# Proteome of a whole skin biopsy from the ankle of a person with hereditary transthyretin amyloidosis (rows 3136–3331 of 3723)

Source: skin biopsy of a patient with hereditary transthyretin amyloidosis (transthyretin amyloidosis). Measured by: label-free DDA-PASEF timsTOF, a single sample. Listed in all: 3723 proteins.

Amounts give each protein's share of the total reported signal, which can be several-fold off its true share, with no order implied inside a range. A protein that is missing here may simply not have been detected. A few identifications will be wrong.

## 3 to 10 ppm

| Gene | Accession | Protein |
| --- | --- | --- |
| ABHD5 | Q8WTS1 | 1-acylglycerol-3-phosphate O-acyltransferase ABHD5 |
| ACADM | P11310 | Medium-chain specific acyl-CoA dehydrogenase, mitochondrial |
| ACSL3 | O95573 | Fatty acid CoA ligase Acsl3 |
| ADGRA2 | Q96PE1 | Adhesion G protein-coupled receptor A2 |
| AGO2 | Q9UKV8 | Protein argonaute-2 |
| AHCYL2 | Q96HN2 | Adenosylhomocysteinase 3 |
| AKAP8L | Q9ULX6 | A-kinase anchor protein 8-like |
| AKT1S1 | Q96B36 | Proline-rich AKT1 substrate 1 |
| AKTIP | Q9H8T0 | AKT-interacting protein |
| ANXA9 | O76027 | Annexin A9 |
| APOM | O95445 | Apolipoprotein M |
| APP | P05067 | Amyloid-beta precursor protein |
| ARMC1 | Q9NVT9 | Armadillo repeat-containing protein 1 |
| ARSA | P15289 | Arylsulfatase A |
| ATP13A1 | Q9HD20 | Endoplasmic reticulum transmembrane helix translocase |
| ATP1B1 | P05026 | Sodium/potassium-transporting ATPase subunit beta-1 |
| ATRN | O75882 | Attractin |
| ATRX | P46100 | Transcriptional regulator ATRX |
| BAIAP2L1 | Q9UHR4 | BAR/IMD domain-containing adapter protein 2-like 1 |
| BOLA1 | Q9Y3E2 | BolA-like protein 1 |
| BOP1 | Q14137 | Ribosome biogenesis protein BOP1 |
| BPHL | Q86WA6 | Serine hydrolase BPHL |
| CALHM2 | Q9HA72 | Calcium homeostasis modulator protein 2 |
| CALHM5 | Q8N5C1 | Calcium homeostasis modulator protein 5 |
| CAPN5 | O15484 | Calpain-5 |
| CCDC43 | Q96MW1 | Coiled-coil domain-containing protein 43 |
| CEACAM6 | P40199 | Cell adhesion molecule CEACAM6 |
| CELF2 | O95319 | CUGBP Elav-like family member 2 |
| CERS3 | Q8IU89 | Ceramide synthase 3 |
| CHERP | Q8IWX8 | Calcium homeostasis endoplasmic reticulum protein |
| CHI3L1 | P36222 | Chitinase-3-like protein 1 |
| CHTOP | Q9Y3Y2 | Chromatin target of PRMT1 protein |
| CIAO2B | Q9Y3D0 | Cytosolic iron-sulfur assembly component 2B |
| CISD1 | Q9NZ45 | CDGSH iron-sulfur domain-containing protein 1 |
| COG3 | Q96JB2 | Conserved oligomeric Golgi complex subunit 3 |
| CPZ | Q66K79 | Carboxypeptidase Z |
| CROCC | Q5TZA2 | Rootletin |
| CTBP2 | P56545 | C-terminal-binding protein 2 |
| CWF19L1 | Q69YN2 | CWF19-like protein 1 |
| CYRIA | Q9H0Q0 | CYFIP-related Rac1 interactor A |
| DAPL1 | A0PJW8 | Death-associated protein-like 1 |
| DCHS1 | Q96JQ0 | Protocadherin-16 |
| DCTN3 | O75935 | Dynactin subunit 3 |
| DDRGK1 | Q96HY6 | DDRGK domain-containing protein 1 |
| DDX19A | Q9NUU7 | ATP-dependent RNA helicase DDX19A |
| DDX20 | Q9UHI6 | Probable ATP-dependent RNA helicase DDX20 |
| DDX46 | Q7L014 | Probable ATP-dependent RNA helicase DDX46 |
| DDX60 | Q8IY21 | Probable ATP-dependent RNA helicase DDX60 |
| DFFA | O00273 | DNA fragmentation factor subunit alpha |
| DLGAP4 | Q9Y2H0 | Disks large-associated protein 4 |
| DNTTIP1 | Q9H147 | Deoxynucleotidyltransferase terminal-interacting protein 1 |
| DOCK1 | Q14185 | Dedicator of cytokinesis protein 1 |
| DUSP23 | Q9BVJ7 | Dual specificity protein phosphatase 23 |
| EHBP1L1 | Q8N3D4 | EH domain-binding protein 1-like protein 1 |
| ELMOD2 | Q8IZ81 | ELMO domain-containing protein 2 |
| EMC8 | O43402 | ER membrane protein complex subunit 8 |
| EML1 | O00423 | Echinoderm microtubule-associated protein-like 1 |
| ENPP2 | Q13822 | Autotaxin |
| ERBB2 | P04626 | Receptor tyrosine-protein kinase erbB-2 |
| FAF1 | Q9UNN5 | FAS-associated factor 1 |
| FBXO22 | Q8NEZ5 | F-box only protein 22 |
| FDX1 | P10109 | Adrenodoxin, mitochondrial |
| FEN1 | P39748 | Flap endonuclease 1 |
| FMR1 | Q06787 | Fragile X messenger ribonucleoprotein 1 |
| FOXK1 | P85037 | Forkhead box protein K1 |
| FTSJ3 | Q8IY81 | pre-rRNA 2'-O-ribose RNA methyltransferase FTSJ3 |
| FYTTD1 | Q96QD9 | UAP56-interacting factor |
| GALT | P07902 | Galactose-1-phosphate uridylyltransferase |
| GAS6 | Q14393 | Growth arrest-specific protein 6 |
| GAS7 | O60861 | Growth arrest-specific protein 7 |
| GGA2 | Q9UJY4 | ADP-ribosylation factor-binding protein GGA2 |
| GIT2 | Q14161 | ARF GTPase-activating protein GIT2 |
| GK | P32189 | Glycerol kinase |
| GNPNAT1 | Q96EK6 | Glucosamine 6-phosphate N-acetyltransferase |
| GOLPH3 | Q9H4A6 | Golgi phosphoprotein 3 |
| GRPEL1 | Q9HAV7 | GrpE protein homolog 1, mitochondrial |
| GSK3B | P49841 | Glycogen synthase kinase-3 beta |
| GTF3C4 | Q9UKN8 | General transcription factor 3C polypeptide 4 |
| HDDC3 | Q8N4P3 | Guanosine-3',5'-bis(diphosphate) 3'-pyrophosphohydrolase MESH1 |
| HMBS | P08397 | Porphobilinogen deaminase |
| HYCC1 | Q9BYI3 | Hyccin |
| IFT27 | Q9BW83 | Intraflagellar transport protein 27 homolog |
| IGFBP5 | P24593 | Insulin-like growth factor-binding protein 5 |
| IGHV3-38 | A0A0C4DH36 | Probable non-functional immunoglobulin heavy variable 3-38 |
| IGHV3-64D | A0A0J9YX35 | Immunoglobulin heavy variable 3-64D |
| IGLV1-40 | P01703 | Immunoglobulin lambda variable 1-40 |
| IGLV3-25 | P01717 | Immunoglobulin lambda variable 3-25 |
| IKBKB | O14920 | Inhibitor of nuclear factor kappa-B kinase subunit beta |
| IL16 | Q14005 | Pro-interleukin-16 |
| KCNAB2 | Q13303 | Voltage-gated potassium channel subunit beta-2 |
| KDM1A | O60341 | Lysine-specific histone demethylase 1A |
| KDM3B | Q7LBC6 | Lysine-specific demethylase 3B |
| KLK9 | Q9UKQ9 | Kallikrein-9 |
| KRT7 | P08729 | Keratin, type II cytoskeletal 7 |
| KRT79 | Q5XKE5 | Keratin, type II cytoskeletal 79 |
| L3HYPDH | Q96EM0 | Trans-3-hydroxy-L-proline dehydratase |
| LARP1 | Q6PKG0 | La-related protein 1 |
| LPA | P08519 | Apolipoprotein(a) |
| LRSAM1 | Q6UWE0 | E3 ubiquitin-protein ligase LRSAM1 |
| LSP1 | P33241 | Lymphocyte-specific protein 1 |
| MAP7D1 | Q3KQU3 | MAP7 domain-containing protein 1 |
| MAPKAPK3 | Q16644 | MAP kinase-activated protein kinase 3 |
| MCU | Q8NE86 | Calcium uniporter protein, mitochondrial |
| METTL13 | Q8N6R0 | eEF1A lysine and N-terminal methyltransferase |
| MFSD10 | Q14728 | Major facilitator superfamily domain-containing protein 10 |
| MICAL1 | Q8TDZ2 | [F-actin]-monooxygenase MICAL1 |
| MRPL55 | Q7Z7F7 | Large ribosomal subunit protein mL55 |
| MRRF | Q96E11 | Ribosome-recycling factor, mitochondrial |
| MSH2 | P43246 | DNA mismatch repair protein Msh2 |
| MYO5A | F8WE88 | Unconventional myosin-Va |
| NAT10 | Q9H0A0 | RNA cytidine acetyltransferase |
| NBEAL2 | Q6ZNJ1 | Neurobeachin-like protein 2 |
| NDUFA6 | P56556 | NADH dehydrogenase [ubiquinone] 1 alpha subcomplex subunit 6 |
| NDUFB7 | P17568 | NADH dehydrogenase [ubiquinone] 1 beta subcomplex subunit 7 |
| NEDD8 | Q15843 | Ubiquitin-like protein NEDD8 |
| NMT2 | O60551 | Glycylpeptide N-tetradecanoyltransferase 2 |
| NT5C2 | P49902 | Cytosolic purine 5'-nucleotidase |
| NUDCD3 | Q8IVD9 | NudC domain-containing protein 3 |
| NUDT16 | Q96DE0 | U8 snoRNA-decapping enzyme |
| ODR4 | Q5SWX8 | Protein odr-4 homolog |
| PAAF1 | Q9BRP4 | Proteasomal ATPase-associated factor 1 |
| PACS1 | Q6VY07 | Phosphofurin acidic cluster sorting protein 1 |
| PARP10 | Q53GL7 | Protein mono-ADP-ribosyltransferase PARP10 |
| PCIF1 | Q9H4Z3 | mRNA (2'-O-methyladenosine-N(6)-)-methyltransferase |
| PCNP | Q8WW12 | PEST proteolytic signal-containing nuclear protein |
| PEX19 | P40855 | Peroxisomal biogenesis factor 19 |
| PHF5A | Q7RTV0 | PHD finger-like domain-containing protein 5A |
| PIK3C3 | Q8NEB9 | Phosphatidylinositol 3-kinase catalytic subunit type 3 |
| PLD1 | Q13393 | Phospholipase D1 |
| PLOD1 | Q02809 | Procollagen-lysine,2-oxoglutarate 5-dioxygenase 1 |
| PNPO | Q9NVS9 | Pyridoxine-5'-phosphate oxidase |
| POLR2C | P19387 | DNA-directed RNA polymerase II subunit RPB3 |
| PPFIA1 | Q13136 | Liprin-alpha-1 |
| PPFIBP1 | Q86W92 | Liprin-beta-1 |
| PPID | Q08752 | Peptidyl-prolyl cis-trans isomerase D |
| PPP1R18 | Q6NYC8 | Phostensin |
| PRKCA | P17252 | Protein kinase C alpha type |
| PRODH | O43272 | Proline dehydrogenase 1, mitochondrial |
| PRPH | P41219 | Peripherin |
| PTCD3 | Q96EY7 | Small ribosomal subunit protein mS39 |
| PXDN | Q92626 | Peroxidasin homolog |
| RABGAP1 | Q9Y3P9 | Rab GTPase-activating protein 1 |
| RDH5 | Q92781 | Retinol dehydrogenase 5 |
| RMDN3 | Q96TC7 | Regulator of microtubule dynamics protein 3 |
| RPIA | P49247 | Ribose-5-phosphate isomerase |
| RRAS2 | P62070 | Ras-related protein R-Ras2 |
| RRP1 | P56182 | Ribosomal RNA processing protein 1 homolog A |
| RTKN | Q9BST9 | Rhotekin |
| SCFD2 | Q8WU76 | Sec1 family domain-containing protein 2 |
| SDC4 | P31431 | Syndecan-4 |
| SF3B4 | Q15427 | Splicing factor 3B subunit 4 |
| SGPL1 | O95470 | Sphingosine-1-phosphate lyase 1 |
| SIRT2 | Q8IXJ6 | NAD-dependent protein deacetylase sirtuin-2 |
| SLC35F6 | Q8N357 | Solute carrier family 35 member F6 |
| SLMAP | Q14BN4 | Sarcolemmal membrane-associated protein |
| SMNDC1 | O75940 | Survival of motor neuron-related-splicing factor 30 |
| SMYD5 | Q6GMV2 | Protein-lysine N-trimethyltransferase SMYD5 |
| SNED1 | Q8TER0 | Sushi, nidogen and EGF-like domain-containing protein 1 |
| SNRPB2 | P08579 | U2 small nuclear ribonucleoprotein B'' |
| SP1 | P08047 | Transcription factor Sp1 |
| SPCS1 | Q9Y6A9 | Signal peptidase complex subunit 1 |
| STX18 | Q9P2W9 | Syntaxin-18 |
| SULF2 | Q8IWU5 | Extracellular sulfatase Sulf-2 |
| SVEP1 | Q4LDE5 | Sushi, von Willebrand factor type A, EGF and pentraxin domain-containing protein 1 |
| TBL3 | Q12788 | Transducin beta-like protein 3 |
| TGM2 | P21980 | Protein-glutamine gamma-glutamyltransferase 2 |
| THBS3 | P49746 | Thrombospondin-3 |
| TIMM10 | P62072 | Mitochondrial import inner membrane translocase subunit Tim10 |
| TMED5 | Q9Y3A6 | Transmembrane emp24 domain-containing protein 5 |
| TMEM192 | Q8IY95 | Transmembrane protein 192 |
| TMOD1 | P28289 | Tropomodulin-1 |
| TNPO3 | Q9Y5L0 | Transportin-3 |
| TOR1AIP2 | Q8NFQ8 | Torsin-1A-interacting protein 2 |
| TPPP | O94811 | Tubulin polymerization-promoting protein |
| TPRG1 | Q6ZUI0 | Tumor protein p63-regulated gene 1 protein |
| TRAPPC8 | Q9Y2L5 | Trafficking protein particle complex subunit 8 |
| TRIM16 | O95361 | Tripartite motif-containing protein 16 |
| TTC38 | Q5R3I4 | Tetratricopeptide repeat protein 38 |
| TUBGCP2 | Q9BSJ2 | Gamma-tubulin complex component 2 |
| TXNRD2 | Q9NNW7 | Thioredoxin reductase 2, mitochondrial |
| UBR5 | O95071 | E3 ubiquitin-protein ligase UBR5 |
| UPF2 | Q9HAU5 | Regulator of nonsense transcripts 2 |
| VAMP7 | P51809 | Vesicle-associated membrane protein 7 |
| VBP1 | P61758 | Prefoldin subunit 3 |
| VCPIP1 | Q96JH7 | Deubiquitinating protein VCPIP1 |
| VKORC1L1 | Q8N0U8 | Vitamin K epoxide reductase complex subunit 1-like protein 1 |
| VPS26B | Q4G0F5 | Vacuolar protein sorting-associated protein 26B |
| VPS39 | Q96JC1 | Vam6/Vps39-like protein |
| VPS51 | Q9UID3 | Vacuolar protein sorting-associated protein 51 homolog |
| VRK1 | Q99986 | Serine/threonine-protein kinase VRK1 |
| VSIG4 | Q9Y279 | V-set and immunoglobulin domain-containing protein 4 |
| WDR3 | Q9UNX4 | WD repeat-containing protein 3 |
| WRNIP1 | Q96S55 | ATPase WRNIP1 |
| XPA | P23025 | DNA repair protein complementing XP-A cells |
| XPNPEP3 | Q9NQH7 | Xaa-Pro aminopeptidase 3 |
| XPO5 | Q9HAV4 | Exportin-5 |